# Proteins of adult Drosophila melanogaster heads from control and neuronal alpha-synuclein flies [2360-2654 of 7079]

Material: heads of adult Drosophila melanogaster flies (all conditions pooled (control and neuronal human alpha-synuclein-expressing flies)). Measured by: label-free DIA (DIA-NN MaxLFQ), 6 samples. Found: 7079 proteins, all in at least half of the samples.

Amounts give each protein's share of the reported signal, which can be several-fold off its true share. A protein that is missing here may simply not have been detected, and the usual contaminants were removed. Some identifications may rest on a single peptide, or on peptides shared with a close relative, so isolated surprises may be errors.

| Gene | Description | Amount (ppm) |
| --- | --- | --- |
| DCTN1-p150 | Dynactin subunit 1 | 45 |
| Ufm1 | Ubiquitin-fold modifier 1 | 45 |
| Dmel\CG10062 | FXNA-like protease | 45 |
| alpha-Man-Ia | Mannosyl-oligosaccharide alpha-1,2-mannosidase IA | 45 |
| TM9SF4 | Transmembrane 9 superfamily member | 45 |
| Dmel\CG11655 | RH04535p | 45 |
| Cul1 | Cullin homolog 1 | 45 |
| Anp32a | Acidic leucine-rich nuclear phosphoprotein 32 family member A | 45 |
| Taz | Tafazzin | 45 |
| Fitm2 | Acyl-coenzyme A diphosphatase FITM2 | 45 |
| gfzf | GST-containing FLYWCH zinc-finger protein | 45 |
| Tpr2 | Tetratricopeptide repeat protein 2 | 45 |
| GlyT | Transporter | 45 |
| Dmel\CG9784 | Uncharacterized protein, isoform C | 45 |
| Agpat4 | 1-Acylglycerol-3-phosphate O-acyltransferase 4, isoform A | 45 |
| fon | Fondue, isoform B | 45 |
| Grasp65 | Grasp65 | 45 |
| pod1 | Coronin | 45 |
| TBCB | Tubulin-binding cofactor B | 44 |
| Dmel\CG12581 | FI19613p1 | 44 |
| GstO2 | Glutathione S transferase O2, isoform A | 44 |
| CG18512 | Uncharacterized protein, isoform B | 44 |
| sau | Golgi phosphoprotein 3 homolog sauron | 44 |
| meigo | Solute carrier family 35 member B1 homolog | 44 |
| GstT2 | Glutathione S transferase T2 | 44 |
| Tbh | Tyramine beta-hydroxylase | 44 |
| unc79 | Uncoordinated 79, isoform C | 44 |
| Fs(2)Ket | Importin subunit beta | 44 |
| Dmel\CG8323 | RE38146p | 44 |
| CG10020 | Uncharacterized protein, isoform E | 44 |
| CG9112 | Reticulocalbin-3 | 44 |
| Dmel\CG7402 | Sulfatase domain-containing protein | 44 |
| TrpRS | Tryptophanyl-tRNA synthetase | 44 |
| Rab39 | FI07418p | 44 |
| snRNP-U1-70K | U1 small nuclear ribonucleoprotein 70 kDa | 44 |
| hig | Locomotion-related protein Hikaru genki | 44 |
| Ucp4A | RH64870p | 44 |
| Atx2 | Ataxin-2 homolog | 44 |
| EMC10 | ER membrane protein complex subunit 10 | 44 |
| Dmel\CG8149 | LD31448p | 44 |
| Atg17 | Autophagy-related 17, isoform B | 44 |
| Gprk2 | G protein-coupled receptor kinase 2 | 44 |
| CG33090 | Non-lysosomal glucosylceramidase | 44 |
| Dmel\CG11975 | LD32381p | 44 |
| retm | Protein real-time | 44 |
| SNRPG | Probable small nuclear ribonucleoprotein G | 43 |
| Dmel\CG4957 | Transcriptional regulatory protein | 43 |
| Naus | CTTNBP2 N-terminal-like protein | 43 |
| IntS2 | Integrator complex subunit 2 | 43 |
| pinta | Retinol-binding protein pinta | 43 |
| mus201 | FI23547p1 | 43 |
| CG18238 | GH28815p | 43 |
| Cpr49Ac | Cuticular protein 49Ac, isoform C | 43 |
| BcDNA:RH52355 | Uncharacterized protein, isoform B | 43 |
| GstZ1 | Probable maleylacetoacetate isomerase 1 | 43 |
| CG5641 | Interleukin enhancer-binding factor 2 homolog | 43 |
| Trl | Transcription activator GAGA | 43 |
| Saf-B | Scaffold attachment factor B, isoform B | 43 |
| Yod1 | Ubiquitin thioesterase Otu1 | 43 |
| Obp56e | GEO08224p1 | 43 |
| PhKgamma | Phosphorylase kinase | 43 |
| Strip | AT25231p | 43 |
| casp | Caspar, isoform A | 43 |
| lectin-28C | Lectin type C | 43 |
| mRpS10 | Small ribosomal subunit protein uS10m | 43 |
| ens | Ensconsin, isoform F | 43 |
| Pde6 | cGMP-specific 3',5'-cyclic phosphodiesterase | 43 |
| 24639695 | Uncharacterized protein | 43 |
| FBgn | CG6094 protein | 43 |
| mRpS5 | Mitochondrial ribosomal protein S5, isoform A | 43 |
| Moca-cyp | Moca-cyp, isoform A | 43 |
| PolG1 | DNA polymerase subunit gamma-1, mitochondrial | 43 |
| Bmcp | Mitochondrial uncoupling protein Bmcp | 43 |
| MsrA | Peptide methionine sulfoxide reductase | 43 |
| NAT1 | NAT1, isoform D | 43 |
| hook | Protein hook | 43 |
| mRpS34 | Mitochondrial ribosomal protein S34 | 43 |
| bchs | Blue cheese | 43 |
| TORIP | LD31235p | 43 |
| Eph | Receptor protein-tyrosine kinase | 43 |
| r-l | Uridine 5'-monophosphate synthase | 42 |
| Dmel\CG11961 | FXNA-like protease | 42 |
| SCAR | Wiskott-Aldrich syndrome protein family member | 42 |
| Cpr100A | Cuticular protein 100A | 42 |
| alc | Alicorn, isoform A | 42 |
| qkr54B | Quaking related 54B, isoform E | 42 |
| Chchd2 | Coiled-coil-helix-coiled-coil-helix domain containing 2, isoform A | 42 |
| EMC8-9 | ER membrane protein complex subunit 8/9 homolog | 42 |
| CG5579 | Glutathione transferase | 42 |
| mRpS22 | GH07821p | 42 |
| Dmel\CG7231 | Uncharacterized protein, isoform E | 42 |
| dare | NADPH:adrenodoxin oxidoreductase, mitochondrial | 42 |
| Miga | Mitoguardin | 42 |
| Enoph | Enolase-phosphatase E1 | 42 |
| Dmel\CG5805 | GH22160p | 42 |
| MAP1A | Methionine aminopeptidase | 42 |
| cg | Combgap, isoform L | 42 |
| mRpS35 | LD06441p | 42 |
| Dmel\CG16721 | LD23868p | 42 |
| aay | Phosphoserine phosphatase | 42 |
| Ttc1 | Tetratricopeptide repeat protein 1 | 42 |
| PP2C | GM14138p | 42 |
| Fmr1 | Fragile X messenger ribonucleoprotein 1 homolog | 42 |
| CG8611 | Probable ATP-dependent RNA helicase CG8611 | 42 |
| Dmel\CG13841 | GEO02312p1 | 42 |
| eIF4G2 | Eukaryotic translation initiation factor 4G2, isoform A | 42 |
| CHKov2 | CHK domain ov2 | 42 |
| NM_140022.1 | HECT-type E3 ubiquitin transferase | 42 |
| MED14 | Mediator of RNA polymerase II transcription subunit 14 | 42 |
| CG14261 | Uncharacterized protein, isoform G | 42 |
| Pak3 | Non-specific serine/threonine protein kinase | 42 |
| ZnT49B | Solute carrier family 30 member 9 | 42 |
| Vav | Protein vav | 42 |
| mRpL45 | Large ribosomal subunit protein mL45 | 42 |
| Dmel\CG17111 | FI17836p1 | 42 |
| CG10220 | RH47216p | 42 |
| Pex3 | Peroxisomal assembly protein PEX3 | 42 |
| mRpL16 | 39S ribosomal protein L16, mitochondrial | 42 |
| Dmel\CG5290 | FI02004p | 42 |
| Neurochondrin | Neurochondrin homolog | 41 |
| Tig | Tiggrin | 41 |
| Tango11 | Transport and Golgi organization protein 11 | 41 |
| U2af38 | Splicing factor U2af 38 kDa subunit | 41 |
| Bin1 | Histone deacetylase complex subunit SAP18 | 41 |
| Dmel\CG14277 | Uncharacterized protein, isoform A | 41 |
| Hcs | Holocarboxylase synthetase, isoform C | 41 |
| r | Multifunctional protein r | 41 |
| Phm | Peptidylglycine alpha-hydroxylating monooxygenase | 41 |
| Dmel\CG5916 | Growth hormone-regulated TBC protein 1 | 41 |
| mRpS11 | Mitochondrial ribosomal protein S11 | 41 |
| fs(1)h | Homeotic protein female sterile | 41 |
| Sgs5 | Salivary glue protein Sgs-5 | 41 |
| TyrRS-m | Tyrosine--tRNA ligase, mitochondrial | 41 |
| Nepl5 | Neprilysin-like 5 | 41 |
| Gmap | Golgi microtubule-associated protein, isoform D | 41 |
| Dmel\CG3436 | U5 small nuclear ribonucleoprotein 40 kDa protein | 41 |
| MBD-R2 | Protein MBD-R2 | 41 |
| cry | Cryptochrome-1 | 41 |
| Dmel\CG2680 | RE47284p | 41 |
| Dmel\CG1847 | Uncharacterized protein, isoform D | 41 |
| RanBP3 | LD02979p | 41 |
| CG14100 | rRNA methyltransferase 3, mitochondrial | 41 |
| nop5 | Nucleolar protein 58 | 41 |
| CG8654-RA | GH28654p | 41 |
| CG40498-RF | FI20903p1 | 41 |
| stac | Protein unc-13 homolog 4B | 41 |
| Ns1 | Guanine nucleotide-binding protein-like 3 homolog | 41 |
| EG:140G11.5 | Thioredoxin domain-containing protein 17 | 41 |
| Dmel\CG32195 | Uncharacterized protein, isoform A | 41 |
| Dmel\CG6567 | palmitoyl-protein hydrolase | 41 |
| cer | Crammer | 41 |
| Klp10A | Kinesin-like protein Klp10A | 41 |
| Culd | CUB and LDLa domain, isoform A | 41 |
| Dmel\CG1275 | LD36721p | 41 |
| mRpS26 | Small ribosomal subunit protein mS26 | 41 |
| DmRH27 | RNA helicase | 41 |
| Rbp9 | RNA-binding protein 9, isoform J | 41 |
| Ocrl | Phosphoinositide 5-phosphatase | 41 |
| simj | Simjang, isoform E | 41 |
| rho-4 | Rhomboid protease | 40 |
| MTA1-like | Metastasis associated 1-like, isoform D | 40 |
| SP1173 | FI19426p1 | 40 |
| wrapper | GH03113p | 40 |
| Cbp20 | Nuclear cap-binding protein subunit 2 | 40 |
| Ccdc56 | Cytochrome c oxidase assembly factor 3, mitochondrial | 40 |
| hrm | Hermes, isoform A | 40 |
| ATP6AP2 | ATPase H(+)-transporting accessory protein 2 | 40 |
| Dmel\CG8043 | GH14121p | 40 |
| alpha-Man-IIb | Alpha-mannosidase | 40 |
| htk | Hat-trick, isoform D | 40 |
| Dmel\CG6034 | Amino_oxidase domain-containing protein | 40 |
| Shaw | Potassium voltage-gated channel protein Shaw | 40 |
| BG:DS04929.1 | Anoctamin | 40 |
| GstE11 | Glutathione S transferase E11, isoform A | 40 |
| GABA-B-R2 | Metabotropic GABA-B receptor subtype 2, isoform C | 40 |
| elm | Ethanol sensitive with low memory, isoform A | 40 |
| Cyp6w1 | Probable cytochrome P450 6w1 | 40 |
| cpx | Complexin | 40 |
| syd | JNK-interacting protein 3 | 40 |
| Uck | Uridine-cytidine kinase | 40 |
| mRpL13 | Large ribosomal subunit protein uL13m | 40 |
| Hcf | Host cell factor | 40 |
| Fpps | Farnesyl pyrophosphate synthase | 40 |
| MFS16 | Major facilitator superfamily transporter 16, isoform B | 40 |
| Sirt2 | NAD-dependent protein deacetylase Sirt2 | 40 |
| Atg7 | Ubiquitin-like modifier-activating enzyme ATG7 | 40 |
| Con | Connectin | 40 |
| Cpr64Ab | Cuticular protein 64Ab | 40 |
| Fuca | Putative alpha-L-fucosidase | 40 |
| Ggamma30A | Guanine nucleotide-binding protein subunit gamma-e | 40 |
| Rab4 | Small monomeric GTPase | 40 |
| Timp | Tissue inhibitor of metalloproteinase | 40 |
| psh | Serine protease persephone | 39 |
| Nubpl | Iron-sulfur cluster transfer protein Nubpl | 39 |
| DS01368.1 | RE25285p | 39 |
| Dmel\CG12024 | GH08896p | 39 |
| ATP8A | Phospholipid-transporting ATPase | 39 |
| Stam | Jak pathway signal transduction adaptor molecule | 39 |
| Dcr-2 | Endoribonuclease Dcr-2 | 39 |
| Ccs | Superoxide dismutase | 39 |
| Ski6 | FI07225p | 39 |
| alien | COP9 signalosome complex subunit 2 | 39 |
| ocm | Over compensating males, isoform A | 39 |
| Mob2 | MOB kinase activator-like 2 | 39 |
| Cpr47Ee | Cuticular protein 47Ee | 39 |
| Ptp61F | Tyrosine-protein phosphatase non-receptor type 61F | 39 |
| Dlc90F | Dynein light chain Tctex-type | 39 |
| Wdr37 | WD repeat-containing protein 37 | 39 |
| aPKC | Atypical protein kinase C | 39 |
| CG42683 | Uncharacterized protein, isoform A | 39 |
| WASp | RE12101p | 39 |
| CalpB | Calpain-B | 39 |
| Ciao1 | Probable cytosolic iron-sulfur protein assembly protein Ciao1 | 39 |
| Nep6 | FI12805p | 39 |
| Vamp7 | Vesicle-associated membrane protein 7 | 39 |
| Tap42 | LD07294p | 39 |
| vlc | LD44824p | 39 |
| Dmel\CG5577 | GH10306p | 39 |
| Dmel\CG11858 | Peptidyl-prolyl cis-trans isomerase | 39 |
| MetRS | Methionine--tRNA ligase, cytoplasmic | 39 |
| Lectin-galC1 | Galactose-specific C-type lectin, isoform A | 39 |
| sicily | NADH dehydrogenase (ubiquinone) complex I, assembly factor 6 homolog | 39 |
| NdufAF3 | NADH dehydrogenase [ubiquinone] 1 alpha subcomplex assembly factor 3 | 39 |
| Sec10 | Exocyst complex component 5 | 39 |
| crim | UPAR/Ly6 domain-containing protein crim | 39 |
| Stim | Stromal interaction molecule homolog | 39 |
| Mnn1 | Menin | 39 |
| cg4266 | Insulator su(Hw) mRNA adaptor, isoform B | 39 |
| ND-AGGG | GEO11417p1 | 39 |
| mRpL38 | Mitochondrial ribosomal protein L38 | 39 |
| EndoG | Endonuclease | 39 |
| CG6448 | Uncharacterized protein, isoform K | 39 |
| Ubqn | Ubiquilin-like protein | 39 |
| mRpL2 | Mitochondrial ribosomal protein L2 | 38 |
| Amun | Amun, isoform A | 38 |
| bun | Protein bunched, class 2/F/G isoform | 38 |
| FBgn0058460 | Uncharacterized protein, isoform G | 38 |
| larp | La-related protein 1 | 38 |
| Herc4 | HECT and RLD domain containing E3 ubiquitin ligase 4, isoform C | 38 |
| Coq3 | Ubiquinone biosynthesis O-methyltransferase, mitochondrial | 38 |
| Tep3 | TEP1-F | 38 |
| sxc | Protein O-GlcNAc transferase | 38 |
| Obp83b | Pheromone-binding protein-related protein 6 | 38 |
| CG18499 | Uncharacterized protein, isoform A | 38 |
| Torsin | Torsin-like protein | 38 |
| ssp3 | LD01527p | 38 |
| Cchl | Holocytochrome c-type synthase | 38 |
| flfl | Serine/threonine-protein phosphatase 4 regulatory subunit 3 | 38 |
| CG11007 | Thioredoxin-related transmembrane protein 2 homolog | 38 |
| SmD3 | Small nuclear ribonucleoprotein Sm D3 | 38 |
| Coq8 | Coenzyme Q8 | 38 |
| Bub3 | Bub3, isoform A | 38 |
| Stat92E | Signal transducer and transcription activator | 38 |
| Dmel\CG9281 | ATP-binding cassette sub-family F member 2 | 38 |
| Dpck | Dephospho-CoA kinase | 38 |
| CG17926 | Uncharacterized protein, isoform H | 38 |
| pyd | Polychaetoid, isoform O | 38 |
| Dg | Alpha-dystroglycan | 38 |
| row | Relative of woc, isoform C | 38 |
| Rab3-GEF | MAP kinase-activating death domain protein | 38 |
| l(1)G0196 | Inositol hexakisphosphate and diphosphoinositol-pentakisphosphate kinase | 38 |
| Pkg21D | cGMP-dependent protein kinase, isozyme 1 | 38 |
| bw | Protein brown | 38 |
| Dab | Protein disabled | 38 |
| sfl | Bifunctional heparan sulfate N-deacetylase/N-sulfotransferase | 38 |
| Elp3 | Elongator complex protein 3 | 38 |
| Mekk1 | Mekk1, isoform B | 38 |
| anon-WO0140519.52 | LD28380p | 38 |
| Cad87A | Cadherin-87A | 38 |
| Svil | Supervillin, isoform AE | 38 |
| CG15197 | LP13185p | 38 |
| cg17026 | Inositol-1-monophosphatase | 38 |
| Nbr | Exonuclease mut-7 homolog | 38 |
| csul | Protein arginine N-methyltransferase 5 | 38 |
| brm | ATP-dependent helicase brm | 38 |
| Iris | GH26159p | 38 |
| Mpv17 | Mitochondrial inner membrane protein Mpv17 | 38 |
| chb | CLIP-associating protein | 37 |
| eIF3k | Eukaryotic translation initiation factor 3 subunit K | 37 |
| moody | G-protein coupled receptor moody | 37 |
| CG13657 | FI01822p | 37 |
| LeuRS-m | Leucyl-tRNA synthetase | 37 |
| Dmel\CG12576 | RE18169p | 37 |
| CG17065 | N-acetylglucosamine-6-phosphate deacetylase | 37 |
| CG31367 | Uncharacterized protein, isoform C | 37 |
| mod(mdg4) | Modifier of mdg4 | 37 |
| CSN7 | COP9 signalosome complex subunit 7 | 37 |
| BcDNA:GH22993 | Elongation of very long chain fatty acids protein | 37 |
| CHMP2B | Charged multivesicular body protein 2b | 37 |
| SrpRalpha | Signal recognition particle receptor subunit alpha homolog | 37 |
| AAF47782 | Uncharacterized protein, isoform E | 37 |
| axed | Axundead, isoform F | 37 |
| Had2 | Beta hydroxy acid dehydrogenase 2 | 37 |
| Dmel\CG7382 | Mitochondrial import inner membrane translocase subunit Tim21 | 37 |
| ksh | Protein kish | 37 |